## Rattus norvegicus Arhgap33 Rho GTPase-activating protein 33

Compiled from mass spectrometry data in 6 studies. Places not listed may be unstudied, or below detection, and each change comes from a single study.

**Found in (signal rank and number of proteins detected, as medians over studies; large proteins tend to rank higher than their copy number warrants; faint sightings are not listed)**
- INS-1E cells; #4200 of 10000 (1 study)
- nucleus accumbens; #3100 of 4600 (1 study)
- hippocampus; #5400 of 8500 (2 studies, 5400 to 5500)

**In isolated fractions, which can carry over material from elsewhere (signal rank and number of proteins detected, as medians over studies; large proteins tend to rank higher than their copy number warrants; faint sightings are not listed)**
- INS-1E cells, nucleus; #1900 of 9300 (1 study)

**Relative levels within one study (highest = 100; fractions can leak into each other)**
- fractions of INS-1E cells: nucleus 100, cytoplasm 30, whole 24, membranes 17

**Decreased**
- rat INS-1E insulinoma cells; thapsigargin 200 nM (16 h) vs untreated: 1.4× (n=2)
- rat INS-1E insulinoma cells; thapsigargin 200 nM (24 h) vs untreated: 1.5× (n=2)

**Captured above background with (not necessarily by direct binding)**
- GST-14-3-3 epsilon pull-downs from cortical neuron lysate of embryonic rats; wild-type 14-3-3 pull-down vs K49E mutant 14-3-3 pull-down, both with vehicle: quantified only in WT vehicle (n=3)

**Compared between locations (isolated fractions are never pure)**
- Rattus norvegicus INS-1E cells; membrane fraction vs total lysate: 1.7× lower (n=3)
- Rattus norvegicus INS-1E cells; nucleus vs total lysate: 3.8× higher (n=3)